Lipids of the cerebellum in aged C57BL/6N mice (reversed-phase negative mode)

Cerebella were dissected from perfused 92-week-old male and female wild-type C57BL/6N mice, and lipids were measured by reversed-phase chromatography with negative-mode mass spectrometry. Negative mode favours free fatty acids and acidic or ethanolamine phospholipids.

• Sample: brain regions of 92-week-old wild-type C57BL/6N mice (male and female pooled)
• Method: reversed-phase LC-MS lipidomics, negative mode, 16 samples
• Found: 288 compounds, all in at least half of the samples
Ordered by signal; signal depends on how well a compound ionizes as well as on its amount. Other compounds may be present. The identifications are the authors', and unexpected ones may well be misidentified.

FA 18:0; Arachidonic acid; PE 18:0_22:6; GlcCer 18:1;O2/24:1; PE O-40:7; PE O-36:3 or PE P-36:2; PI 18:0_20:4; PS 18:0_22:6; Docosahexaenoic acid.
PE 18:0_20:4; PE P-36:1 or PE O-36:2; Cer 36:1;O2; PE O-38:3 or PE P-38:2; PC 34:1; PE O-38:2 or PE P-38:1; PE 18:0_18:1; PS 18:0_18:1; PE O-41:2 or PE P-41:1.
PE P-38:4 or PE O-38:5; PE P-34:1 or PE O-34:2; PE 18:1_18:1; PE O-38:6 or PE P-38:5; PE O-40:8 or PE P-40:7; PE 16:0_18:1; PE 18:1_20:4; PE 18:1_22:6; PE O-40:6 or PE P-40:5.
PI 16:0_20:4; PI 18:1_20:4; PS 18:1_18:1; GlcCer 18:1;O2/22:0; PC 38:6; FA 20:1; PE 18:0_22:4; GlcCer 41:1;O2; PE O-38:5 or PE P-38:4.
PG 16:0_18:1; PS 18:0_20:4; PE O-36:5 or PE P-36:4; PI 16:0_18:1; PC 36:4; PI 18:0_22:6; Cer 42:2;O2; FA 22:4; PC 38:4.
Linoleic acid; Margaric acid; PC 36:2; PE O-40:3 or PE P-40:2; SM 42:2;O2; Cholesterol sulfate; PE 18:1_20:1; PI 16:0_22:6; PC 34:2.
PG 22:6_22:6; Cer 38:1;O2; PE 18:0_20:1; PE 22:4_22:6; Arachidic acid; PS 22:6_22:6; Palmitoleic acid; LPE 20:4; Dihomo-gamma-linolenic acid.
PE O-18:0_20:4; PI 18:0_22:4; PS 16:0_18:1; PE O-34:1 or PE P-34:0; PE O-16:0_20:4; PI 16:0_20:1; PE O-18:0_18:1; Nervonic acid; FA 24:0.
PE O-16:0_18:1; GlcCer 38:1;O2; OxPS 18:0_20:5+3O; PE O-39:7 or PE P-39:6; PE O-35:2 or PE P-35:1; PE P-38:3 or PE O-38:4; PE O-40:2 or PE P-40:1; Cer 34:1;O2; PE P-40:5 or PE O-40:6.
PE 18:1_20:2 or PE 20:1_18:2; Erucic acid; PE 16:0_22:4; PE O-18:0_20:1; PE O-36:2 or PE P-36:1; Behenic acid; PS 18:0_20:1; PG 18:0_20:4; LPI 18:0.
LPE 22:4; Pentadecylic acid; SM 38:1;O2; PE O-37:3 or PE P-37:2; FA 20:2; Cer 40:1;O2; PE O-42:7 or PE P-42:6; FA 22:5; PE 20:1_20:4.
PE O-34:3 or PE P-34:2; PE O-40:7 or PE P-40:6; PE O-37:2 or PE P-37:1; PE O-42:6 or PE P-42:5; PC 38:2; PS 18:0_20:3; EPA; FA 23:0; PE O-42:5 or PE P-42:4.
PE O-42:3 or PE P-42:2; PE 18:0_22:5; Lauric acid; PI 18:1_22:6; PG 16:0_16:0; PS 18:1_20:1; PE O-40:9 or PE P-40:8; PC O-34:1; PE 18:2_20:4.
PE O-40:5 or PE P-40:4; FA 9:0; PE P-39:1 or PE O-39:2; PE 34:2; GlcCer 34:2;O2; PS 16:0_22:5; PE 17:0_22:6; PC O-34:2; PI 18:0_18:2.
PE P-40:4 or PE O-40:5; PE O-18:0_22:4; SM 36:2;O2; FA 19:0; PE 16:0_16:0; PE O-42:8 or PE P-42:7; PG 18:0_18:1; PG 18:1_18:1; OxPE 18:1_20:3+1O.
PE O-32:1 or PE P-32:0; PG 16:0_20:4; PE O-38:1 or PE P-38:0; Cerotic acid; PE O-39:5 or PE P-39:4; PE 20:0_22:6; PE O-16:0_22:4; FA 19:1; PC 38:3.
PE O-40:4 or PE P-40:3; PI 16:0_16:0; FA 20:3; PE 18:1_22:1; PE O-37:5 or PE P-37:4; FA 17:1; PI 17:0_20:4; PS 40:7; PE O-38:4 or PE P-38:3.
PE O-38:7 or PE P-38:6; PE O-36:1 or PE P-36:0; PG 17:0_18:1; PE 16:0_16:1; PS 18:1_22:1; PI 20:1_20:4; PS 17:0_18:1; PE 18:0_22:1; PE O-32:2 or PE P-32:1.
FA 26:1; PE 18:0_20:2; PE O-35:3 or PE P-35:2; PI 16:0_20:5; PS 22:0_18:1; FA 24:6; FA 25:0; PS 18:0_22:5; PE 24:0_18:1.
PI 18:2_20:4; PS 22:5_22:6; LPI 20:4; FA 21:0; PC 40:4; Capric acid; PE O-18:0_16:0; PI 16:0_18:2; PS 18:1_24:1.
PS 20:1_22:6; FA 24:4; LPG 18:1; LPI 16:0; PG 18:1_20:4; PS 20:4_22:6; SM 36:0;O2; PE 17:1_18:1; PI 16:0_20:3.
PG 20:4_20:4; PS 17:1_18:1; PE O-22:2_22:4 or PE P-22:1_22:4; SM 40:1;O2; FA 15:0; Montanic acid; PS O-19:0_18:1; PE 20:4_22:4; PE 18:1_18:3.
PE 18:1_24:1; PG 20:4_22:6; PC O-36:3; PS 22:4_22:6; Cer 40:2;O2; PE O-42:2 or PE P-42:1; PE 23:0_18:1; PS 16:0_20:4; PG 16:0_22:6.
LPC 18:0; PI O-18:1_20:4 or PI P-18:0_20:4; LPG 22:6; PE O-18:0_22:1; LPS 18:0; PI 18:0_20:1; PE 17:1_20:4; PE 19:0_20:4; LPS 22:6.
LPE 22:5; PG 18:0_22:6; PI 20:4_20:4; PE O-37:7 or PE P-37:6; PE 18:1_19:1; PS O-18:1_22:6 or PS P-18:0_22:6; FA 24:5; PE 20:0_20:4; PE O-42:4 or PE P-42:3.
FA 13:0; PI 20:3_20:4; FA 22:3; GM3 36:1;O2; PS 20:4_20:4; PS 15:1_18:1; PI 20:4_22:6; PG 18:1_22:6; PE 34:3.
PE O-33:2 or PE P-33:1; FA 22:2; Physeteric acid; FA 38:6; PG 18:1_18:2; SM 42:3;O2; PE O-17:0_22:6; PI O-16:0_20:4; PI O-18:0_20:4.
PI O-18:2_20:4 or PI P-18:1_20:4; LPS 18:1; PI 19:0_20:4; PE 36:0; PE O-36:4 or PE P-36:3; PE O-36:6 or PE P-36:5; FA 24:2; FA 21:1; PI 17:0_22:6.
FA 18:2; PC O-36:4; PA 16:0_18:1; Cer 34:2;O2; Cer 34:0;O2; FA 16:3; PE O-40:1 or PE P-40:0; FA 11:0; PI 16:0_16:1.
PC O-36:5; PI O-16:0_22:6; PI 14:0_16:0; PE O-18:0_20:0; PG 16:1_18:1; FAHFA 16:0/2:0; PE 14:0_22:6; PE 20:1_20:2 or PE 18:1_22:2; FA 16:2.
Linolenic acid; LPI 22:6; FA 15:1; Cer 32:1;O2; PG 22:4_22:6; PG 22:5_22:6; Cer 42:1;O2; PE O-32:3 or PE P-32:2; Cer 40:0;O2.
PA 16:0_20:4; PG 16:0_17:0; FA 16:4; PI 18:0_22:5; PS 41:6; PS O-16:1_18:1 or PS P-16:0_18:1; PE O-38:8 or PE P-38:7; PE 18:0_20:0; FAHFA 18:0/2:0.

Free stearic and arachidonic acids lead, together with PE, PS and PI species carrying 22:6 and 20:4 chains, free docosahexaenoic acid and many ether-linked PE plasmalogens. HexCer 18:1;O2/24:1 is among the strongest signals. In brain, hexosylceramide is largely galactosylceramide, a myelin lipid, which this method does not distinguish from glucosylceramide.